## Mitochondrial import inner membrane translocase subunit TIM10 (TIM10) in Arabidopsis thaliana

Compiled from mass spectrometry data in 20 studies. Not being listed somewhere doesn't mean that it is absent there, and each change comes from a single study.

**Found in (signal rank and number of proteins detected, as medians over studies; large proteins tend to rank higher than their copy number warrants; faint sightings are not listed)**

* cultured cells; no. 1000 of 3500 (3 studies, 460 to 1200)
* cell suspension culture; no. 1200 of 4800 (1 study)
* root; no. 1900 of 7600 (3 studies, 1700 to 4100)
* leaf epidermis (Arabidopsis thaliana with Fusarium graminearum); no. 1400 of 3600 (1 study)
* leaf epidermis; no. 1600 of 3700 (1 study)
* seedling; no. 1800 of 3700 (6 studies, 1000 to 3000)
* dry seed; no. 1900 of 2800 (1 study)
* seed; no. 5400 of 7800 (1 study)

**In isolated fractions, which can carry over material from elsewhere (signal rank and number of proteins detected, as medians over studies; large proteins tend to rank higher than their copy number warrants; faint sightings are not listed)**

* cell suspension culture, soluble fraction; no. 510 of 6000 (1 study)

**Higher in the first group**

* rof1 rof2 double mutant vs wild type, both after heat acclimation at 37 °C [rof1 rof2 double mutant Arabidopsis thaliana seedlings vs wild-type Arabidopsis thaliana seedlings]: 2.7× (n=3)

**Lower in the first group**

* 96 h white light vs 0 h (etiolated) [whole seedlings of Arabidopsis thaliana Col-0 grown 3 days in the dark]: 1.6× (n=3)
* snap33-1 mutant vs wild type [12-day-old Arabidopsis thaliana seedlings]: 2.3× (n=3)
* carbon starvation vs control with carbon [Arabidopsis thaliana Col-0 plants]: 2.4× (n=4)
* nitrogen starvation vs control with nitrogen [Arabidopsis thaliana Col-0 plants]: 1.8× (n=4)
* carbon starvation vs control with carbon, in atg5 knockout [Arabidopsis thaliana plants]: 2.2× (n=4)
* nitrogen starvation vs control with nitrogen, in atg5 knockout [Arabidopsis thaliana plants]: 1.6× (n=4); this study has 3 more such comparisons

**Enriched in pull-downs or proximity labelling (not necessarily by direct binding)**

* MTF BirA mitochondrial pull-down vs wild-type control pull-down [streptavidin pull-downs of mitochondria from Arabidopsis thaliana root cell cultures]: 2.3× (n=3)
* mRACE pull-down of MTF-labelled mitochondria vs wild-type negative control, root cultures [mRACE affinity purifications from Arabidopsis thaliana root cultures]: 2.5× (n=3)